Title: Homo sapiens KDM3B (Lysine-specific demethylase 3B) (entries 1 to 250 of 752)

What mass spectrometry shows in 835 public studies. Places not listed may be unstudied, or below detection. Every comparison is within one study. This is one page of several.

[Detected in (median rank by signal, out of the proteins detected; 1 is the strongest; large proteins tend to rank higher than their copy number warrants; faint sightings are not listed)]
* tonsil [rank 130 of 5000 (1 study)]
* head and neck squamous cell carcinoma tumor [rank 270 of 9200 (1 study)]
* D283 Med cells [rank 290 of 9600 (1 study)]
* iPSC-derived neuronal cells [rank 350 of 7600 (1 study)]
* MEL202 R625G-DEG cells [rank 390 of 7900 (1 study)]
* RC-K8 cells [rank 390 of 7800 (1 study)]
* embryoid bodies [rank 400 of 7200 (1 study)]
* OCI-Ly1 cells [rank 490 of 7900 (1 study)]
* NALM-6 cells [rank 520 of 8100 (1 study)]
* LM2 cells [rank 500 of 7400 (1 study)]
* stem cell-derived cerebral organoids [rank 470 of 5600 (1 study)]
* GSC456 glioblastoma stem cells [rank 530 of 7000 (1 study)]
* fibroblasts (Homo sapiens with Human betaherpesvirus 5) [rank 570 of 6900 (1 study)]
* KBM-7 cells [rank 620 of 7500 (1 study)]
* iPSC-derived neural cells [rank 670 of 8300 (1 study)]
* NCI-H929 cells [rank 690 of 8500 (1 study)]
* VL-17A cells [rank 630 of 6100 (1 study)]
* A549 cells (Homo sapiens with Simian adenovirus Y25 with Severe acute respiratory syndrome coronavirus 2) [rank 640 of 6400 (1 study)]
* JJN-3 cells [rank 750 of 8400 (1 study)]
* thoracic aorta [rank 690 of 6800 (1 study)]
* cancer cell lines [rank 720 of 6900 (2 studies, 330 to 1100)]
* MOLT-4 cells [rank 670 of 5600 (2 studies, 500 to 840)]
* MCF7 and T47D cells [rank 800 of 7400 (1 study)]
* CD34+ hematopoietic stem/progenitor cells [rank 800 of 7000 (1 study)]
* HEL cells [rank 730 of 5500 (1 study)]
* Huh7 cells (Homo sapiens with MERS coronavirus) [rank 840 of 6900 (1 study)]
* SNU-C5 cells (Homo sapiens with Escherichia coli) [rank 990 of 9100 (1 study)]
* ovarian clear cell carcinoma cells [rank 810 of 6100 (1 study)]
* A549-hACE2 cells [rank 850 of 6700 (1 study)]
* iPSC-derived retinal pigment epithelium [rank 920 of 7600 (1 study)]
* SCC13 cells [rank 700 of 4400 (1 study)]
* prostate cancer organoids [rank 920 of 7100 (1 study)]
* A549-hACE2 cells (Homo sapiens with Severe acute respiratory syndrome coronavirus 2) [rank 900 of 6700 (1 study)]
* iPS cells [rank 660 of 3400 (5 studies, 460 to 2000)]
* SNU-C5 cells [rank 1000 of 8000 (1 study)]
* cultured breast cell line [rank 980 of 6900 (1 study)]
* urothelial cells (Homo sapiens with BK polyomavirus) [rank 1000 of 7500 (1 study)]
* urothelial cells [rank 1000 of 7500 (1 study)]
* naive pluripotent stem cells [rank 810 of 4300 (1 study)]
* CHME3 cells [rank 760 of 3800 (1 study)]
* SK-MEL-28 cells [rank 1300 of 11000 (1 study)]
* vertebra bone marrow [rank 940 of 5400 (1 study)]
* SCaBER cells [rank 950 of 5400 (1 study)]
* T-ALL cells [rank 1100 of 7500 (1 study)]
* BT-549 cells [rank 1100 of 7000 (3 studies, 820 to 1500)]
* HPAC cells [rank 1100 of 6100 (1 study)]
* LNCaP AI cells [rank 1100 of 6700 (1 study)]
* VCaP cells [rank 1100 of 6300 (2 studies, 720 to 1400)]
* THP-1 macrophages (Homo sapiens with Vaccinia virus) [rank 1200 of 7200 (1 study)]
* renal proximal tubular epithelial cells [rank 1200 of 7500 (1 study)]
* NLF cells [rank 840 of 3600 (1 study)]
* SNU-423 cells [rank 1200 of 6600 (1 study)]
* embryonic stem cells [rank 1200 of 7200 (5 studies, 350 to 2500)]
* Huh7 cells (Homo sapiens with SARS coronavirus) [rank 1200 of 6500 (1 study)]
* TEX cells [rank 1200 of 6800 (1 study)]
* renal proximal tubular epithelial cells (Homo sapiens with BK polyomavirus) [rank 1300 of 7500 (1 study)]
* NCM460 cells [rank 550 of 1300 (1 study)]
* iPSC-derived cardiac cells [rank 1200 of 6800 (1 study)]
* tumor [rank 1200 of 6200 (1 study)]
* retinal pigment epithelium [rank 1300 of 7100 (1 study)]
* H9 embryonic stem cells [rank 1000 of 4600 (1 study)]
* NBL-S cells [rank 960 of 3900 (1 study)]
* LS180 cells [rank 1600 of 11000 (1 study)]
* PNT1A cells [rank 1100 of 5300 (1 study)]
* articular chondrocytes [rank 1300 of 7200 (1 study)]
* KM12L4a cells [rank 1200 of 5600 (1 study)]
* BT-20 cells [rank 1400 of 8100 (1 study)]
* U1 cells (Homo sapiens with Human immunodeficiency virus 1) [rank 1300 of 6400 (1 study)]
* induced pluripotent stem cells [rank 1400 of 7300 (18 studies, middle half 940 to 1900)]
* UM-UC-3 cells [rank 1000 of 4100 (2 studies, 660 to 1400)]
* HLE-B3 cells [rank 1100 of 4600 (1 study)]
* brain organoids (Homo sapiens with Oropouche virus) [rank 1200 of 5200 (1 study)]
* T2 cells [rank 1100 of 4700 (1 study)]
* Hs 578T cells [rank 1200 of 5500 (1 study)]
* LS1034 cells [rank 1500 of 7900 (1 study)]
* pelvis bone marrow [rank 1200 of 5500 (1 study)]
* GP2d cells [rank 1300 of 6200 (1 study)]
* lentoid bodies [rank 1600 of 8700 (1 study)]
* TIG-3 cells [rank 1400 of 6700 (1 study)]
* Hep3B2.1-7 cells [rank 1400 of 6600 (1 study)]
* Flp-In T-REx 293 cells [rank 1600 of 8300 (1 study)]
* RS4;11 cells [rank 1300 of 5800 (1 study)]
* HK-2 cells (Homo sapiens with Severe acute respiratory syndrome coronavirus 2) [rank 1200 of 4300 (1 study)]
* 293T cells [rank 1500 of 7600 (1 study)]
* OCI-AML5 cells [rank 1300 of 5900 (1 study)]
* KYSE-270 cells [rank 1600 of 8300 (1 study)]
* SU.86.86 cells [rank 1600 of 7900 (1 study)]
* SKM-1 cells [rank 1400 of 6000 (1 study)]
* 293T cells (Homo sapiens with Severe acute respiratory syndrome coronavirus 2) [rank 1500 of 7600 (1 study)]
* THP-1 cells (Homo sapiens with Semliki Forest virus) [rank 1300 of 4900 (1 study)]
* fibroblasts (Homo sapiens with Murine respirovirus) [rank 1500 of 7300 (1 study)]
* vertebra [rank 1400 of 5700 (1 study)]
* Ewing sarcoma xenograft tumors (Homo sapiens with Mus musculus) [rank 1300 of 5600 (1 study)]
* neural stem cell spheroids [rank 930 of 2600 (1 study)]
* PLB-985 cells [rank 1400 of 5900 (1 study)]
* NCI-H1568 cells [rank 1500 of 7200 (1 study)]
* SIG-M5 cells [rank 1400 of 5800 (1 study)]
* metastatic pancreatic ductal adenocarcinoma tumor [rank 1500 of 7000 (1 study)]
* MDA-MB-231-LM2 cells [rank 1400 of 5600 (1 study)]
* colorectal cancer organoids [rank 1400 of 6300 (2 studies, 920 to 2000)]
* medulloblastoma [rank 1600 of 7700 (2 studies, 1300 to 1900)]
* fibroblasts [rank 1600 of 7300 (3 studies, 960 to 5000)]
* osteosarcoma cells [rank 1600 of 7100 (1 study)]
* mammary xenograft tumor (Homo sapiens with Mus musculus) [rank 1700 of 8100 (1 study)]
* COR-L24 cells [rank 1700 of 8500 (1 study)]
* giant cell tumor of bone cells [rank 1600 of 7000 (1 study)]
* neural stem cells [rank 1700 of 8400 (2 studies, 1200 to 2200)]
* mesenchymal stem cells [rank 1600 of 6900 (2 studies, 1100 to 2000)]
* ARPE-19 cells [rank 1700 of 8300 (1 study)]
* cervical squamous cell carcinoma cells [rank 1500 of 6300 (1 study)]
* ML-2 cells [rank 1400 of 5800 (1 study)]
* U937 cells [rank 1500 of 6100 (4 studies, 410 to 2000)]
* 1321N1 cells [rank 2000 of 11000 (1 study)]
* Panc 10.05 cells [rank 1400 of 5500 (1 study)]
* PeTa cells [rank 1200 of 3700 (1 study)]
* AML blasts [rank 1500 of 5800 (2 studies, 980 to 2000)]
* Caco-2 cells (Homo sapiens with Severe acute respiratory syndrome coronavirus 2) [rank 1400 of 5100 (4 studies, 980 to 1600)]
* spleen [rank 1100 of 3200 (1 study)]
* A549 cells (Homo sapiens with Influenza B virus) [rank 1400 of 5300 (1 study)]
* AsPC-1 cells [rank 1400 of 5300 (2 studies, 1300 to 1600)]
* PL-21 cells [rank 1500 of 5700 (1 study)]
* bladder cancer cell lines [rank 1400 of 4900 (1 study)]
* NT2-D1 cells [rank 1400 of 4800 (1 study)]
* T47D cells [rank 1500 of 5700 (4 studies, 1200 to 3500)]
* HFFF-TERT fibroblasts [rank 1700 of 6900 (2 studies, 820 to 2500)]
* SW1710 cells [rank 1000 of 2500 (1 study)]
* THP-1 cells [rank 1400 of 4800 (17 studies, middle half 1100 to 2100)]
* MD55A3 cells [rank 1800 of 7700 (1 study)]
* bone marrow plasma cells [rank 1600 of 5900 (1 study)]
* EOL-1 cells [rank 1600 of 5900 (1 study)]
* MCF-7 cells [rank 1500 of 5000 (27 studies, middle half 1300 to 2200)]
* SEM cells [rank 1900 of 8100 (1 study)]
* skeletal muscle fibers [rank 1100 of 2800 (2 studies, 970 to 1200)]
* WaGa cells (Homo sapiens with Merkel cell polyomavirus) [rank 1400 of 4200 (1 study)]
* HFFF-TERT fibroblasts (Homo sapiens with Vaccinia virus) [rank 1800 of 6900 (2 studies, 970 to 2500)]
* colon organoids [rank 1500 of 5400 (2 studies, 1200 to 1900)]
* SKOV3-IP1 cells [rank 1700 of 6300 (1 study)]
* medulloblastoma tumor [rank 1900 of 8300 (1 study)]
* UMRC-2 cells [rank 1000 of 2400 (1 study)]
* Calu-3 cells [rank 1800 of 7400 (2 studies, 1300 to 2300)]
* SW480 and SW620 cells [rank 1300 of 3700 (1 study)]
* NCI-H660 cells [rank 2100 of 9500 (1 study)]
* HFFF-TERT fibroblasts (Homo sapiens with Human betaherpesvirus 5) [rank 1800 of 7000 (2 studies, 970 to 2600)]
* HEL92.1.7 cells [rank 1600 of 5800 (1 study)]
* A549 cells (Homo sapiens with Influenza A virus) [rank 1800 of 7100 (4 studies, 1700 to 3300)]
* HAP1 cells [rank 1800 of 7000 (10 studies, middle half 1100 to 2600)]
* iPSC-derived cardiomyocyte differentiation culture [rank 1400 of 4400 (1 study)]
* iPSC-derived astrocytes (Homo sapiens with JC polyomavirus) [rank 1900 of 7600 (1 study)]
* HCCLM3 cells [rank 1700 of 5800 (1 study)]
* tumor pericytes [rank 1600 of 5600 (1 study)]
* foreskin fibroblasts [rank 1900 of 7200 (1 study)]
* mammary epithelial and breast cancer cell lines [rank 1400 of 4300 (1 study)]
* NB1 cells [rank 2000 of 8300 (2 studies, 1300 to 2700)]
* Calu-3 cells (Homo sapiens with Severe acute respiratory syndrome coronavirus 2) [rank 1900 of 7400 (4 studies, 990 to 2700)]
* Mono-Mac-6 cells [rank 1700 of 6000 (1 study)]
* ventricular zone [rank 1100 of 2600 (1 study)]
* OECM-1 cells [rank 1800 of 6700 (1 study)]
* AC16 cells (Homo sapiens with Severe acute respiratory syndrome coronavirus 2) [rank 1500 of 4400 (1 study)]
* 1BR3-hTERT cells [rank 1900 of 7400 (1 study)]
* pluripotent stem cell-derived neurons [rank 1400 of 4100 (1 study)]
* hESC-derived organoids [rank 1900 of 7200 (1 study)]
* H460 cells [rank 1800 of 6500 (1 study)]
* UT-7 cells [rank 1700 of 5900 (1 study)]
* BT-474 cells [rank 1700 of 5800 (4 studies, 1000 to 3000)]
* MOLM-13 cells [rank 2000 of 7600 (2 studies, 1400 to 2600)]
* bone marrow mesenchymal stem cells [rank 1900 of 7100 (1 study)]
* MDA-MB-468 cells [rank 1800 of 6200 (4 studies, 1200 to 1900)]
* ME-1 cells [rank 1800 of 5800 (1 study)]
* SK-N-BE(2) cells (Homo sapiens with Human alphaherpesvirus 3) [rank 1700 of 5600 (1 study)]
* RKO cells [rank 1800 of 5900 (7 studies, 640 to 2600)]
* peripheral blood mononuclear cells [rank 1800 of 6100 (4 studies, 1600 to 4500)]
* MM6 cells [rank 1800 of 5900 (1 study)]
* LM3 cells [rank 1700 of 5300 (1 study)]
* neural progenitor cells [rank 2000 of 7300 (3 studies, 1600 to 2300)]
* trophectoderm-like cells [rank 2200 of 8600 (1 study)]
* SU-DIPGXIII cells [rank 1200 of 2600 (1 study)]
* testis [rank 1800 of 5700 (1 study)]
* OCI-AML2 cells [rank 1700 of 5200 (2 studies, 1300 to 2100)]
* Caco-2 cells [rank 1700 of 5200 (5 studies, 1200 to 2900)]
* A-498 cells [rank 2100 of 7400 (1 study)]
* HT-1080 cells [rank 2200 of 8200 (3 studies, 1400 to 2600)]
* HCT116 cells [rank 1800 of 5600 (30 studies, middle half 1200 to 2000)]
* P12-ICHIKAWA cells [rank 1400 of 3300 (1 study)]
* K562 cells [rank 1900 of 6100 (21 studies, middle half 1400 to 2400)]
* Kasumi-1 cells [rank 1600 of 4500 (3 studies, 1200 to 2300)]
* cerebral organoids [rank 1900 of 5700 (8 studies, middle half 1400 to 2000)]
* EBC-1 cells [rank 2100 of 7100 (1 study)]
* peripheral blood leukemia cells [rank 1800 of 5600 (3 studies, 1500 to 1900)]
* SK-BR-3 cells [rank 1800 of 5700 (2 studies, 1600 to 2100)]
* HD-MB03 cells [rank 1600 of 4300 (2 studies, 1300 to 1900)]
* NT2 cells [rank 1900 of 6100 (2 studies, 1300 to 2600)]
* glioma stem cells [rank 2100 of 7000 (3 studies, 1600 to 2200)]
* diffuse intrinsic pontine glioma cells [rank 1300 of 2600 (1 study)]
* HEK293 cells [rank 2000 of 6400 (41 studies, middle half 1600 to 2500)]
* A549 cells (Homo sapiens with Severe acute respiratory syndrome coronavirus 2) [rank 1700 of 4500 (3 studies, 1500 to 2500)]
* iPSC-derived myoblasts [rank 1900 of 5700 (1 study)]
* gastric cancer cell lines [rank 2200 of 7500 (1 study)]
* Ewing sarcoma cells [rank 2100 of 7300 (1 study)]
* Ishikawa cells [rank 1800 of 5400 (2 studies, 1300 to 2300)]
* skull [rank 1800 of 5100 (1 study)]
* OCI-AML3 cells [rank 1700 of 4300 (3 studies, 1200 to 2300)]
* osteoblasts [rank 2100 of 7100 (1 study)]
* A549 cells (Homo sapiens with Human adenovirus C serotype 5) [rank 1900 of 5600 (1 study)]
* KG-1a cells [rank 2000 of 6000 (1 study)]
* JeKo-1 cells [rank 1900 of 5500 (1 study)]
* KARPAS-45 cells [rank 1500 of 3400 (1 study)]
* induced neurons [rank 2100 of 6700 (4 studies, 420 to 3200)]
* differentiated neural progenitor cells [rank 2000 of 5900 (1 study)]
* C-28/I2 cells [rank 1600 of 3800 (1 study)]
* neuroblastoma cells [rank 1600 of 3800 (1 study)]
* SD-1 cells [rank 1900 of 5700 (1 study)]
* BeWo b30 cells [rank 1600 of 4000 (1 study)]
* Jurkat cells [rank 2000 of 6300 (16 studies, middle half 1600 to 2600)]
* TT cells [rank 2300 of 8100 (1 study)]
* HT-29 cells [rank 2300 of 7500 (5 studies, 700 to 2700)]
* patient-derived tumoroids [rank 2100 of 6600 (1 study)]
* acute myeloid leukemia cells [rank 1700 of 4300 (1 study)]
* low-grade serous ovarian carcinoma cell lines [rank 1900 of 5500 (1 study)]
* Huh7 cells (Homo sapiens with Severe acute respiratory syndrome coronavirus 2) [rank 2000 of 5900 (2 studies, 1800 to 2200)]
* mesangial cells [rank 2200 of 6800 (1 study)]
* pelvis [rank 1900 of 5400 (1 study)]
* LP-1 cells [rank 2400 of 8100 (1 study)]
* SW480 cells [rank 2200 of 6900 (7 studies, 760 to 3200)]
* iPSC-derived podocytes [rank 1500 of 3400 (1 study)]
* Merkel cell carcinoma xenograft tumor (Homo sapiens with Mus musculus) [rank 2700 of 11000 (1 study)]
* pleura [rank 2000 of 5500 (1 study)]
* MCF10A cells [rank 2200 of 7200 (5 studies, 1200 to 3100)]
* Mast97 cells [rank 2500 of 8700 (1 study)]
* UPMD2 cells [rank 1500 of 3200 (1 study)]
* THP-1 macrophages [rank 1900 of 5200 (6 studies, 1200 to 3800)]
* OVCAR-8 cells [rank 2100 of 6300 (2 studies, 1800 to 2500)]
* Ramos cells [rank 1800 of 4500 (5 studies, 1600 to 2100)]
* iPSC-derived cardiomyocytes [rank 2100 of 6200 (5 studies, 1200 to 4100)]
* A673 cells [rank 2100 of 5900 (2 studies, 1500 to 2600)]
* Flp-In 293 cells [rank 2400 of 7700 (1 study)]
* CCRF-CEM cells [rank 1600 of 3600 (1 study)]
* QBI-293 cells [rank 2300 of 7000 (1 study)]
* colon cancer cells [rank 2100 of 6100 (1 study)]
* DAOY cells [rank 2100 of 5900 (2 studies, 1300 to 2900)]
* HPB-ALL cells [rank 1600 of 3200 (1 study)]
* SUP-T1 cells [rank 1500 of 3100 (1 study)]
* T24 cells [rank 2400 of 7700 (2 studies, 1700 to 3200)]
* peripheral blood AML blasts [rank 2000 of 5500 (1 study)]
* MKL-1 cells (Homo sapiens with Merkel cell polyomavirus) [rank 1700 of 3900 (1 study)]
* LOUCY cells [rank 1700 of 3600 (1 study)]
* A549 cells [rank 2200 of 6500 (24 studies, middle half 1400 to 2800)]
* HEK293A cells [rank 1800 of 4400 (1 study)]
* U2OS cells [rank 2300 of 6700 (12 studies, middle half 1800 to 2600)]
* SUM159PT cells [rank 2100 of 6000 (4 studies, 1200 to 2900)]
* A431 cells [rank 2500 of 8000 (2 studies, 1600 to 3400)]